# Alectinib versus vehicle in mouse Eml4-Alk variant 1 lung tumour-derived cells

Alectinib is a second-generation ALK tyrosine kinase inhibitor used in ALK-positive lung cancer. Here it was applied to cells derived from mouse lung tumours driven by Eml4-Alk variant 1 and compared with DMSO-treated cells.

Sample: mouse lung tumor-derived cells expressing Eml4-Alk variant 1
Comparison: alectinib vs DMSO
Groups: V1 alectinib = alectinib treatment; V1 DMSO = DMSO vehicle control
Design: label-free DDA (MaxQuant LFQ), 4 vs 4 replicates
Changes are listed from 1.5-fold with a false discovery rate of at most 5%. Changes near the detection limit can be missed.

Of 1591 proteins tested, 28 were higher and 46 lower in “V1 alectinib” than in “V1 DMSO”.

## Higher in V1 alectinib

| gene name | protein | fold change |
| --- | --- | --- |
| Ptms | Parathymosin | 9.6× |
| Itgav | Integrin alpha-V | 5× |
| Maoa | Amine oxidase [flavin-containing] A | 4.8× |
| Sec22b | Vesicle-trafficking protein SEC22b | 4.8× |
| Myl12a | Myosin, light chain 12A, regulatory, non-sarcomeric | 4.4× |
| Atp5po | ATP synthase peripheral stalk subunit OSCP, mitochondrial | 4.3× |
| Tagln2 | Transgelin-2 | 4.2× |
| Rplp2 | Large ribosomal subunit protein P2 | 3.6× |
| Ugp2 | UTP--glucose-1-phosphate uridylyltransferase | 3.5× |
| Anxa1 | Annexin A1 | 3.1× |
| Pfkm | ATP-dependent 6-phosphofructokinase, muscle type | 3× |
| H2az2/H2az1 | Histone H2A.V | 3× |
| Ppp2r5d | Serine/threonine-protein phosphatase 2A 56 kDa regulatory subunit | 2.7× |
| Hist1h2ap/Hist1h2ao/Hist1h2an/… | Histone H2A type 1-P | 2.7× |
| Cald1 | Caldesmon 1 | 2.7× |
| Myo1b | Unconventional myosin-Ib | 2.6× |
| Gsto1 | Glutathione S-transferase omega-1 | 2.5× |
| Aldh3a2 | Aldehyde dehydrogenase family 3 member A2 | 2.4× |
| H1-1 | Histone H1.1 | 2.3× |
| Tcea1 | Transcription elongation factor A protein 1 | 2.2× |
| Cnn3 | Calponin-3 | 2.1× |
| Vat1 | Synaptic vesicle membrane protein VAT-1 homolog | 2.1× |
| Birc6 | Dual E2 ubiquitin-conjugating enzyme/E3 ubiquitin-protein ligase BIRC6 | 1.9× |
| Myh9 | Myosin-9 | 1.9× |
| Lrrc59 | Leucine-rich repeat-containing protein 59 | 1.8× |
| Csnk2a1 | Casein kinase II subunit alpha | 1.8× |
| Taldo1 | Transaldolase | 1.7× |
| Tpi1 | Triosephosphate isomerase | 1.6× |

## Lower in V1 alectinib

| symbol | protein | fold change |
| --- | --- | --- |
| Set | Protein SET | 9.4× |
| Cfdp1 | Craniofacial development protein 1 | 7× |
| Anp32a | Acidic leucine-rich nuclear phosphoprotein 32 family member A | 6.7× |
| Slc12a2 | Solute carrier family 12 member 2 | 5.6× |
| Med4 | Mediator of RNA polymerase II transcription subunit 4 | 4.2× |
| Ampd2 | AMP deaminase 2 | 4.1× |
| Jup | Junction plakoglobin | 4× |
| Cherp | Calcium homeostasis endoplasmic reticulum protein | 3.9× |
| Tfrc | Transferrin receptor protein 1 | 3.5× |
| Wasf2 | Actin-binding protein WASF2 | 3.3× |
| 2200002D01Rik | RIKEN cDNA 2200002D01 gene | 3.2× |
| Ebna1bp2 | Probable rRNA-processing protein EBP2 | 3.2× |
| Psme3ip1 | PSME3-interacting protein | 3.1× |
| Mrto4 | mRNA turnover protein 4 homolog | 2.9× |
| Tcof1 | Treacle protein | 2.8× |
| Cmpk1 | UMP-CMP kinase | 2.8× |
| Kif23 | Kinesin-like protein KIF23 | 2.8× |
| Zfp36l2 | mRNA decay activator protein ZFP36L2 | 2.8× |
| Casp3 | Caspase-3 | 2.7× |
| Srsf11 | Serine and arginine-rich splicing factor 11 | 2.7× |
| Nap1l4 | Nucleosome assembly protein 1-like 4 | 2.7× |
| Eif5 | Eukaryotic translation initiation factor 5 | 2.7× |
| Srrm1 | Serine/arginine repetitive matrix protein 1 | 2.6× |
| Racgap1 | Rac GTPase-activating protein 1 | 2.6× |
| Krt18 | Keratin, type I cytoskeletal 18 | 2.5× |
| Wbp11 | WW domain-binding protein 11 | 2.5× |
| Ccdc86 | Coiled-coil domain-containing protein 86 | 2.4× |
| Fasn | Fatty acid synthase | 2.3× |
| Nolc1 | Nucleolar and coiled-body phosphoprotein 1 | 2.3× |
| Gtf2f1 | General transcription factor IIF subunit 1 | 2.3× |
| Ppm1g | Protein phosphatase 1G | 2.2× |
| Tkt | Transketolase | 2.2× |
| Pabpc4 | Polyadenylate-binding protein | 2.1× |
| Bsg | Basigin | 2.1× |
| Luc7l2 | Putative RNA-binding protein Luc7-like 2 | 2.1× |
| Srsf2 | Serine/arginine-rich splicing factor 2 | 2× |
| Macroh2a1 | Core histone macro-H2A.1 | 2× |
| Anxa2 | Annexin A2 | 2× |
| Anxa5 | Annexin A5 | 1.8× |
| Aprt | Adenine phosphoribosyltransferase | 1.8× |

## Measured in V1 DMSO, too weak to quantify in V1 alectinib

| gene name | protein | replicates detected |
| --- | --- | --- |
| Tmsb4x | Thymosin beta-4 | 4/4 |
| Tssc4 | U5 small nuclear ribonucleoprotein TSSC4 | 4/4 |
| Suox | Sulfite oxidase, mitochondrial | 4/4 |
| Tfap4 | Activator protein 4 | 4/4 |
| Stard10 | START domain-containing protein 10 | 4/4 |
| Nhsl3 | NHS-like protein 3 | 4/4 |

Several ribosome-biogenesis and nucleolar proteins (NOLC1, MRTO4, EBP2, treacle), cytokinesis proteins KIF23 and RACGAP1, and transferrin receptor fall, in line with slower growth once ALK signalling is blocked. Actomyosin and adhesion proteins such as caldesmon, calponin-3, transgelin-2, myosin-9 and integrin alpha-V rise, while junction plakoglobin and keratin 18 fall. The acidic histone chaperones SET and ANP32A drop sharply and parathymosin rises.